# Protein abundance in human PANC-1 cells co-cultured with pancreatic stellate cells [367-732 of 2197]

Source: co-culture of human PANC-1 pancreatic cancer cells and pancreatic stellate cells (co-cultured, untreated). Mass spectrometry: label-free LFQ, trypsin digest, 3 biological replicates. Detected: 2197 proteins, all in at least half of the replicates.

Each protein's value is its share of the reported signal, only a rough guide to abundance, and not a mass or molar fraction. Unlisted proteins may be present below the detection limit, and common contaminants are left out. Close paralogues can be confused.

Fumarate hydratase, mitochondrial (FH): 0.053%; Fatty acid synthase (FASN): 0.053%; Ubiquitin-conjugating enzyme E2 variant 1 (UBE2V1): 0.053%; Sorcin (SRI): 0.053%; Leucine-rich repeat flightless-interacting protein 1 (LRRFIP1): 0.052%; Large ribosomal subunit protein bL12m (MRPL12): 0.052%; D-dopachrome decarboxylase (DDT/DDTL): 0.052%; Alpha-endosulfine (ENSA): 0.052%; Spliceosome RNA helicase DDX39B (DDX39B): 0.052%; Protein AHNAK2 (AHNAK2): 0.052%; Splicing factor U2AF 65 kDa subunit (U2AF2): 0.052%; Metallothionein-1E (MT1E/MT1L): 0.051%; Bifunctional glutamate/proline--tRNA ligase (EPRS1): 0.051%; Cytochrome c oxidase subunit 6B1 (COX6B1): 0.051%; Splicing factor 1 (SF1): 0.051%; Proteasome activator complex subunit 2 (PSME2): 0.051%; Small ribosomal subunit protein eS19 (RPS19): 0.051%; Microtubule-associated protein 1B (MAP1B): 0.051%; Eukaryotic translation initiation factor 3 subunit B (EIF3B): 0.051%; Spectrin beta chain, non-erythrocytic 1 (SPTBN1): 0.051%; Asparagine--tRNA ligase, cytoplasmic (NARS1): 0.051%; Prefoldin subunit 6 (PFDN6): 0.051%; CTP synthase 1 (CTPS1): 0.05%; Cofilin-2 (CFL2): 0.05%; DNA replication licensing factor MCM5 (MCM5): 0.05%; RuvB-like 2 (RUVBL2): 0.05%.
Prefoldin subunit 3 (VBP1): 0.05%; BAG family molecular chaperone regulator 3 (BAG3): 0.05%; Synaptic vesicle membrane protein VAT-1 homolog (VAT1): 0.05%; Cysteine-rich protein 2 (CRIP2): 0.049%; Serine/threonine-protein kinase PAK 2 (PAK2): 0.049%; Major vault protein (MVP): 0.049%; S-adenosylmethionine synthase isoform type-2 (MAT2A): 0.048%; 3-hydroxyacyl-CoA dehydrogenase type-2 (HSD17B10): 0.048%; Poly(rC)-binding protein 2 (PCBP2/PCBP3): 0.048%; Proteasome subunit alpha type-2 (PSMA2): 0.048%; 14 kDa phosphohistidine phosphatase (PHPT1): 0.048%; Nuclear transport factor 2 (NUTF2): 0.047%; Small ribosomal subunit protein eS1 (RPS3A): 0.047%; N-alpha-acetyltransferase 10 (NAA10): 0.047%; Hsp90 co-chaperone Cdc37 (CDC37): 0.047%; Protein phosphatase 1 regulatory subunit 14A (PPP1R14A): 0.047%; GrpE protein homolog 1, mitochondrial (GRPEL1): 0.047%; Importin-7 (IPO7): 0.047%; Signal recognition particle 9 kDa protein (SRP9): 0.047%; Plectin (PLEC): 0.047%; Microtubule-actin cross-linking factor 1, isoforms 1/2/3/4/5 (MACF1): 0.047%; AP-3 complex subunit beta-1 (AP3B1): 0.047%; Actin-related protein 2/3 complex subunit 4 (ARPC4): 0.047%; Paxillin (PXN): 0.046%; Heterogeneous nuclear ribonucleoprotein D-like (HNRNPDL): 0.046%; RNA-binding protein EWS (EWSR1): 0.046%.
Tyrosine-protein phosphatase non-receptor type 11 (PTPN11): 0.046%; Tyrosine--tRNA ligase, cytoplasmic (YARS1): 0.046%; Protein LSM12 (LSM12): 0.046%; Actin-related protein 2/3 complex subunit 2 (ARPC2): 0.046%; RING finger protein 17 (RNF17): 0.045%, detected in 2 of 3; Eukaryotic peptide chain release factor GTP-binding subunit ERF3A (GSPT1): 0.045%; Large ribosomal subunit protein eL22 (RPL22): 0.045%; SUMO-activating enzyme subunit 2 (UBA2): 0.045%; Thioredoxin-like protein 1 (TXNL1): 0.045%; Cysteine--tRNA ligase, cytoplasmic (CARS1): 0.045%; Jupiter microtubule associated homolog 2 (JPT2): 0.045%; Thioredoxin domain-containing protein 12 (TXNDC12): 0.045%; Ribosome-binding protein 1 (RRBP1): 0.044%; Puromycin-sensitive aminopeptidase (NPEPPS): 0.044%; THO complex subunit 4 (ALYREF): 0.044%; Spectrin alpha chain, non-erythrocytic 1 (SPTAN1): 0.044%; Glyoxalase domain-containing protein 4 (GLOD4): 0.044%; 26S proteasome regulatory subunit 4 (PSMC1): 0.044%; Annexin A11 (ANXA11): 0.044%; Superoxide dismutase [Mn], mitochondrial (SOD2): 0.044%; Exportin-2 (CSE1L): 0.044%; Phosphoglucomutase-1 (PGM1): 0.044%; Caprin-1 (CAPRIN1): 0.044%; Eukaryotic translation initiation factor 2 subunit 2 (EIF2S2): 0.044%; 2,4-dienoyl-CoA reductase [(3E)-enoyl-CoA-producing], mitochondrial (DECR1): 0.043%; Ubiquitin-like protein 5 (UBL5): 0.043%.
SRA stem-loop-interacting RNA-binding protein, mitochondrial (SLIRP): 0.043%; N-alpha-acetyltransferase 50 (NAA50): 0.043%; Small nuclear ribonucleoprotein Sm D2 (SNRPD2): 0.043%; UDP-N-acetylhexosamine pyrophosphorylase (UAP1): 0.043%; Tubulin beta-3 chain (TUBB3): 0.043%; Brain acid soluble protein 1 (BASP1): 0.043%; Actin-related protein 2/3 complex subunit 3 (ARPC3): 0.043%; Aminoacyl tRNA synthase complex-interacting multifunctional protein 1 (AIMP1): 0.043%; Trifunctional enzyme subunit beta, mitochondrial (HADHB): 0.043%; Large ribosomal subunit protein eL19 (RPL19): 0.043%; Citrate synthase, mitochondrial (CS): 0.042%; Eukaryotic translation initiation factor 3 subunit H (EIF3H): 0.042%; Small ribosomal subunit protein eS6 (RPS6): 0.042%; Eukaryotic translation initiation factor 2 subunit 1 (EIF2S1): 0.042%; Bifunctional phosphoribosylaminoimidazole carboxylase/phosphoribosylaminoimidazole succinocarboxamide synthetase (PAICS): 0.042%; Kinesin-1 heavy chain (KIF5B): 0.042%; Cytosol aminopeptidase (LAP3): 0.042%; Macrophage-capping protein (CAPG): 0.042%; Hypoxia up-regulated protein 1 (HYOU1): 0.042%; AP-2 complex subunit alpha-1 (AP2A1): 0.042%; S-formylglutathione hydrolase (ESD): 0.042%; Trifunctional enzyme subunit alpha, mitochondrial (HADHA): 0.042%; Ubiquitin-like protein NEDD8 (NEDD8): 0.042%; Mesencephalic astrocyte-derived neurotrophic factor (MANF): 0.041%; S-phase kinase-associated protein 1 (SKP1): 0.041%; Protein canopy homolog 2 (CNPY2): 0.041%.
Valine--tRNA ligase (VARS1): 0.041%; Tumor protein D52 (TPD52): 0.041%; Alpha-taxilin (TXLNA): 0.041%; Small nuclear ribonucleoprotein Sm D3 (SNRPD3): 0.041%; Clathrin light chain B (CLTB): 0.041%; GMP synthase [glutamine-hydrolyzing] (GMPS): 0.04%; Small ribosomal subunit protein eS10 (RPS10): 0.04%; Cytoplasmic dynein 1 heavy chain 1 (DYNC1H1): 0.04%; Small ribosomal subunit protein eS28 (RPS28): 0.04%; Threonine--tRNA ligase 1, cytoplasmic (TARS1): 0.04%; UTP--glucose-1-phosphate uridylyltransferase (UGP2): 0.04%; Calponin-3 (CNN3): 0.04%; Heterogeneous nuclear ribonucleoprotein A0 (HNRNPA0): 0.04%; Glutamate dehydrogenase 1, mitochondrial (GLUD1/GLUD2): 0.04%; PEST proteolytic signal-containing nuclear protein (PCNP): 0.04%; Sorting nexin-12 (SNX12): 0.04%; Eukaryotic translation initiation factor 3 subunit G (EIF3G): 0.039%; Putative heat shock protein HSP 90-beta 2 (HSP90AB2P): 0.039%; Peroxiredoxin-4 (PRDX4): 0.039%; Signal recognition particle 19 kDa protein (SRP19): 0.039%; Eukaryotic translation initiation factor 3 subunit C (EIF3C/EIF3CL): 0.039%; Dynein light chain roadblock-type 1 (DYNLRB1): 0.039%; Isocitrate dehydrogenase [NADP] cytoplasmic (IDH1): 0.039%; Small ribosomal subunit protein uS17 (RPS11): 0.039%; Peptidyl-prolyl cis-trans isomerase FKBP9 (FKBP9): 0.039%; PDZ and LIM domain protein 7 (PDLIM7): 0.039%.
Alpha-centractin (ACTR1A): 0.039%; Cytochrome c (CYCS): 0.039%; Polyadenylate-binding protein 1 (PABPC1): 0.039%; UMP-CMP kinase (CMPK1): 0.039%; Ribonucleases P/MRP protein subunit POP1 (POP1): 0.039%, detected in 2 of 3; Trifunctional purine biosynthetic protein adenosine-3 (GART): 0.039%; Transcription elongation factor A protein 1 (TCEA1): 0.039%; Peptidyl-prolyl cis-trans isomerase FKBP10 (FKBP10): 0.039%; EH domain-containing protein 2 (EHD2): 0.038%; ATP synthase F(1) complex subunit alpha, mitochondrial (ATP5F1A): 0.038%; Aspartate aminotransferase, mitochondrial (GOT2): 0.038%; F-actin-capping protein subunit alpha-2 (CAPZA2): 0.038%; SUMO-activating enzyme subunit 1 (SAE1): 0.038%; Aspartate aminotransferase, cytoplasmic (GOT1): 0.038%; Small ribosomal subunit protein eS26 (RPS26/RPS26P11): 0.038%; DnaJ homolog subfamily C member 8 (DNAJC8): 0.038%; 26S proteasome non-ATPase regulatory subunit 4 (PSMD4): 0.038%; Peroxiredoxin-2 (PRDX2): 0.038%; Splicing factor U2AF 35 kDa subunit (U2AF1): 0.037%; 26S proteasome regulatory subunit 7 (PSMC2): 0.037%; Translation machinery-associated protein 7 (TMA7): 0.037%; 26S proteasome regulatory subunit 8 (PSMC5): 0.037%; U1 small nuclear ribonucleoprotein C (SNRPC): 0.037%; Proteasome subunit alpha type-4 (PSMA4): 0.037%; Calpastatin (CAST): 0.037%; Arginine--tRNA ligase, cytoplasmic (RARS1): 0.037%.
Transcription factor BTF3 homolog 4 (BTF3L4): 0.037%; Transcriptional regulator protein Pur-beta (PURB): 0.037%; Cullin-associated NEDD8-dissociated protein 1 (CAND1): 0.037%; Endoplasmic reticulum resident protein 29 (ERP29): 0.037%; Hypoxanthine-guanine phosphoribosyltransferase (HPRT1): 0.036%; Aminoacyl tRNA synthase complex-interacting multifunctional protein 2 (AIMP2): 0.036%; DAZ-associated protein 1 (DAZAP1): 0.036%; Acetyl-CoA acetyltransferase, cytosolic (ACAT2): 0.036%; Myosin regulatory light polypeptide 9 (MYL9): 0.036%; Ubiquitin-conjugating enzyme E2 N (UBE2N/UBE2NL): 0.036%; N(G),N(G)-dimethylarginine dimethylaminohydrolase 1 (DDAH1): 0.036%; Alanine--tRNA ligase, cytoplasmic (AARS1): 0.036%; Signal recognition particle 14 kDa protein (SRP14): 0.036%; Programmed cell death 6-interacting protein (PDCD6IP): 0.036%; Peptidyl-prolyl cis-trans isomerase FKBP3 (FKBP3): 0.036%; TATA-binding protein-associated factor 2N (TAF15): 0.036%; Endothelial differentiation-related factor 1 (EDF1): 0.035%; Coatomer subunit delta (ARCN1): 0.035%; ATPase inhibitor, mitochondrial (ATP5IF1): 0.035%; Adenine phosphoribosyltransferase (APRT): 0.035%; G2/mitotic-specific cyclin-B1 (CCNB1): 0.035%; Small ribosomal subunit protein uS19 (RPS15): 0.035%; ATP-dependent RNA helicase DDX1 (DDX1): 0.035%; Protein ZNRD2 (ZNRD2): 0.035%; MARCKS-related protein (MARCKSL1): 0.034%; Proteasome subunit alpha type-3 (PSMA3): 0.034%.
Small nuclear ribonucleoprotein Sm D1 (SNRPD1): 0.034%; Radixin (RDX): 0.034%; Poly [ADP-ribose] polymerase 1 (PARP1): 0.034%; DNA-dependent protein kinase catalytic subunit (PRKDC): 0.034%; Histone-binding protein RBBP7 (RBBP7): 0.034%; Platelet-activating factor acetylhydrolase IB subunit alpha2 (PAFAH1B2): 0.034%; Eukaryotic translation initiation factor 5B (EIF5B): 0.034%; Small ribosomal subunit protein uS12 (RPS23): 0.034%; Eukaryotic initiation factor 4A-III (EIF4A3): 0.034%; Eukaryotic translation initiation factor 1 (EIF1/EIF1B): 0.034%; 26S proteasome non-ATPase regulatory subunit 6 (PSMD6): 0.034%; Interleukin enhancer-binding factor 3 (ILF3): 0.034%; Ubiquitin carboxyl-terminal hydrolase 14 (USP14): 0.034%; Eukaryotic translation initiation factor 3 subunit E (EIF3E): 0.033%; Clathrin interactor 1 (CLINT1): 0.033%; Protein-glutamine gamma-glutamyltransferase 2 (TGM2): 0.033%; Low molecular weight phosphotyrosine protein phosphatase (ACP1): 0.033%; 26S proteasome non-ATPase regulatory subunit 2 (PSMD2): 0.033%; eIF5-mimic protein 2 (BZW1): 0.033%; Leucine-rich PPR motif-containing protein, mitochondrial (LRPPRC): 0.033%; Ras GTPase-activating protein-binding protein 2 (G3BP2): 0.033%; dCTP pyrophosphatase 1 (DCTPP1): 0.033%; Dynactin subunit 2 (DCTN2): 0.033%; Small nuclear ribonucleoprotein G (SNRPG/SNRPGP15): 0.033%; Phosphoserine aminotransferase (PSAT1): 0.033%; Peptidyl-prolyl cis-trans isomerase F, mitochondrial (PPIF): 0.033%.
A-kinase anchor protein 12 (AKAP12): 0.033%; Hepatoma-derived growth factor (HDGF): 0.033%; Procollagen-lysine,2-oxoglutarate 5-dioxygenase 2 (PLOD2): 0.033%; Peptidyl-prolyl cis-trans isomerase NIMA-interacting 1 (PIN1): 0.032%; U1 small nuclear ribonucleoprotein 70 kDa (SNRNP70): 0.032%; LRP chaperone MESD (MESD): 0.032%; NEDD8-conjugating enzyme Ubc12 (UBE2M): 0.032%; Small ribosomal subunit protein uS2 (RPSA): 0.032%; Importin subunit alpha-1 (KPNA2): 0.032%; Putative RNA-binding protein Luc7-like 2 (LUC7L2): 0.032%; Sequestosome-1 (SQSTM1): 0.032%; Lipoma-preferred partner (LPP): 0.032%; Protein TFG (TFG): 0.032%; RNA-binding protein FXR1 (FXR1): 0.032%; Histidine--tRNA ligase, cytoplasmic (HARS1): 0.032%; Inorganic pyrophosphatase 2, mitochondrial (PPA2): 0.032%; Probable ATP-dependent RNA helicase DDX17 (DDX17): 0.032%; RNA-splicing ligase RtcB homolog (RTCB): 0.032%; Sterol carrier protein 2 (SCP2): 0.032%; Tropomodulin-3 (TMOD3): 0.032%; Phosphatidylinositol transfer protein beta isoform (PITPNB): 0.032%; Succinate--CoA ligase [ADP/GDP-forming] subunit alpha, mitochondrial (SUCLG1): 0.032%; Serpin B6 (SERPINB6): 0.032%; Peptidyl-prolyl cis-trans isomerase FKBP2 (FKBP2): 0.032%; Small glutamine-rich tetratricopeptide repeat-containing protein alpha (SGTA): 0.031%; Non-histone chromosomal protein HMG-14 (HMGN1): 0.031%.
Serine-threonine kinase receptor-associated protein (STRAP): 0.031%; Small ribosomal subunit protein eS25 (RPS25): 0.031%; Ataxin-2-like protein (ATXN2L): 0.031%; Small nuclear ribonucleoprotein E (SNRPE): 0.031%; Beta-2-microglobulin (B2M): 0.031%; Protein SEC13 homolog (SEC13): 0.031%; Small ribosomal subunit protein uS4 (RPS9): 0.031%; Importin-5 (IPO5): 0.031%; Small acidic protein (SMAP): 0.031%; Carbonyl reductase [NADPH] 1 (CBR1): 0.031%; Large ribosomal subunit protein uL4 (RPL4): 0.031%; Prefoldin subunit 1 (PFDN1): 0.031%; Nuclear ubiquitous casein and cyclin-dependent kinase substrate 1 (NUCKS1): 0.031%; Protein FAM50A (FAM50A): 0.031%; Serine/threonine-protein phosphatase 2A 65 kDa regulatory subunit A alpha isoform (PPP2R1A): 0.031%; Complement component 1 Q subcomponent-binding protein, mitochondrial (C1QBP): 0.031%; Mitochondrial import inner membrane translocase subunit Tim13 (TIMM13): 0.03%; Small ribosomal subunit protein eS21 (RPS21): 0.03%; 26S proteasome non-ATPase regulatory subunit 11 (PSMD11): 0.03%; Small ribosomal subunit protein eS7 (RPS7): 0.03%; 26S proteasome regulatory subunit 10B (PSMC6): 0.03%; Aconitate hydratase, mitochondrial (ACO2): 0.03%; Protein transport protein Sec31A (SEC31A): 0.03%; Electron transfer flavoprotein subunit beta (ETFB): 0.03%; Aspartyl aminopeptidase (DNPEP): 0.03%; Small ribosomal subunit protein uS10 (RPS20): 0.03%.
Flap endonuclease 1 (FEN1): 0.03%; Small ribosomal subunit protein uS5 (RPS2): 0.03%; Pyridoxal kinase (PDXK): 0.029%; ADP-ribosylation factor-like protein 3 (ARL3): 0.029%; Tubulin beta-2A chain (TUBB2A/TUBB2B): 0.029%; Prolyl 4-hydroxylase subunit alpha-1 (P4HA1): 0.029%; Biliverdin reductase A (BLVRA): 0.029%; Glycogen phosphorylase, brain form (PYGB): 0.029%; Small ribosomal subunit protein eS17 (RPS17): 0.029%; Malignant T-cell-amplified sequence 1 (MCTS1/MCTS2): 0.029%; Beta-hexosaminidase subunit alpha (HEXA): 0.029%, detected in 2 of 3; Huntingtin-interacting protein K (HYPK): 0.029%; eIF5-mimic protein 1 (BZW2): 0.029%; Small ubiquitin-related modifier 1 (SUMO1): 0.029%; EF-hand domain-containing protein D2 (EFHD2): 0.029%; Alpha-parvin (PARVA): 0.029%; AP-2 complex subunit beta (AP2B1): 0.029%; Nucleolar and coiled-body phosphoprotein 1 (NOLC1): 0.029%; ATP-binding cassette sub-family F member 1 (ABCF1): 0.029%; Reticulocalbin-3 (RCN3): 0.029%; Aprataxin and PNK-like factor (APLF): 0.028%, detected in 2 of 3; Eukaryotic translation initiation factor 4 gamma 2 (EIF4G2): 0.028%; Myosin phosphatase Rho-interacting protein (MPRIP): 0.028%; Small ribosomal subunit protein uS15 (RPS13): 0.028%; SUMO-conjugating enzyme UBC9 (UBE2I): 0.028%; Vasodilator-stimulated phosphoprotein (VASP): 0.028%.
Zinc finger CCCH-type antiviral protein 1 (ZC3HAV1): 0.028%; Cytosolic acyl coenzyme A thioester hydrolase (ACOT7): 0.028%; DnaJ homolog subfamily C member 9 (DNAJC9): 0.028%; Band 4.1-like protein 2 (EPB41L2): 0.028%; Methionine aminopeptidase 2 (METAP2): 0.028%; Coiled-coil domain-containing protein 6 (CCDC6): 0.028%; Small ribosomal subunit protein uS11 (RPS14): 0.028%; cGMP-specific 3',5'-cyclic phosphodiesterase (PDE5A): 0.028%; Ran GTPase-activating protein 1 (RANGAP1): 0.028%; Eukaryotic translation initiation factor 1A, X-chromosomal (EIF1AX/EIF1AY): 0.027%; Switch-associated protein 70 (SWAP70): 0.027%; CCA tRNA nucleotidyltransferase 1, mitochondrial (TRNT1): 0.027%; Tetratricopeptide repeat protein 9C (TTC9C): 0.027%; Eukaryotic translation initiation factor 6 (EIF6): 0.027%; Protein SGT1 homolog (SUGT1): 0.027%; Proteasome subunit beta type-6 (PSMB6): 0.027%; Omega-amidase NIT2 (NIT2): 0.027%; SAP domain-containing ribonucleoprotein (SARNP): 0.027%; Oligoribonuclease, mitochondrial (REXO2): 0.027%; Small EDRK-rich factor 2 (SERF2): 0.027%; Serine/threonine-protein kinase 10 (STK10): 0.027%; Leucine-rich repeat-containing protein 47 (LRRC47): 0.027%; Vigilin (HDLBP): 0.027%; Stalled ribosome sensor GCN1 (GCN1): 0.027%; Protein dpy-30 homolog (DPY30): 0.027%; Dipeptidyl peptidase 3 (DPP3): 0.027%.
Ubiquitin carboxyl-terminal hydrolase 5 (USP5): 0.026%; Thymidylate kinase (DTYMK): 0.026%; Eukaryotic translation initiation factor 4E (EIF4E): 0.026%; Muscleblind-like protein 1 (MBNL1): 0.026%; cAMP-dependent protein kinase type I-alpha regulatory subunit (PRKAR1A): 0.026%; Medium-chain specific acyl-CoA dehydrogenase, mitochondrial (ACADM): 0.026%; Tryptophan--tRNA ligase, cytoplasmic (WARS1): 0.026%; Tubulin beta-6 chain (TUBB6): 0.026%; Splicing factor 3A subunit 2 (SF3A2): 0.026%; Transcriptional coactivator YAP1 (YAP1): 0.026%; Liver carboxylesterase 1 (CES1): 0.026%; Inositol monophosphatase 1 (IMPA1): 0.026%; Pterin-4-alpha-carbinolamine dehydratase (PCBD1): 0.026%; Charged multivesicular body protein 4b (CHMP4B): 0.026%; PDZ and LIM domain protein 5 (PDLIM5): 0.026%; DNA repair protein RAD50 (RAD50): 0.026%; Cytoplasmic dynein 1 intermediate chain 2 (DYNC1I2): 0.026%; Cold shock domain-containing protein E1 (CSDE1): 0.026%; Flavin reductase (NADPH) (BLVRB): 0.026%; Farnesyl pyrophosphate synthase (FDPS): 0.026%; ATP-dependent RNA helicase A (DHX9): 0.026%; SWI/SNF complex subunit SMARCC2 (SMARCC2): 0.026%; Adenylate kinase isoenzyme 1 (AK1): 0.026%; Methionine--tRNA ligase, cytoplasmic (MARS1): 0.025%; Anamorsin (CIAPIN1): 0.025%; Protein phosphatase 1G (PPM1G): 0.025%.
Collagen alpha-2(I) chain (COL1A2): 0.025%; Small ribosomal subunit protein eS27 (RPS27): 0.025%; LIM domain only protein 7 (LMO7): 0.025%; Protein CutA (CUTA): 0.025%; Acyl-coenzyme A thioesterase 13 (ACOT13): 0.025%; Methionine aminopeptidase 1 (METAP1): 0.025%; Isocitrate dehydrogenase [NADP], mitochondrial (IDH2): 0.025%; Large ribosomal subunit protein eL38 (RPL38): 0.025%; Heterogeneous nuclear ribonucleoprotein R (HNRNPR): 0.025%; Acidic leucine-rich nuclear phosphoprotein 32 family member E (ANP32E): 0.025%; Ubiquilin-1 (UBQLN1): 0.025%; Methionine adenosyltransferase 2 subunit beta (MAT2B): 0.025%; Glutamine--tRNA ligase (QARS1): 0.025%; Serine hydroxymethyltransferase, mitochondrial (SHMT2): 0.025%; Eukaryotic translation initiation factor 3 subunit K (EIF3K): 0.025%; 26S proteasome non-ATPase regulatory subunit 10 (PSMD10): 0.025%; Annexin A7 (ANXA7): 0.024%; Phenylalanine--tRNA ligase alpha subunit (FARSA): 0.024%; Serine/threonine-protein phosphatase 2A catalytic subunit alpha isoform (PPP2CA): 0.024%; Ubiquitin-conjugating enzyme E2 variant 2 (UBE2V2): 0.024%; Coiled-coil domain-containing protein 50 (CCDC50): 0.024%; Thrombospondin-1 (THBS1): 0.024%; Protein phosphatase 1 regulatory subunit 12A (PPP1R12A): 0.024%; Ubiquitin-fold modifier-conjugating enzyme 1 (UFC1): 0.024%; Acidic leucine-rich nuclear phosphoprotein 32 family member B (ANP32B): 0.024%; Calpain-2 catalytic subunit (CAPN2): 0.024%.
DNA replication licensing factor MCM3 (MCM3): 0.024%; Glutaredoxin-1 (GLRX): 0.024%.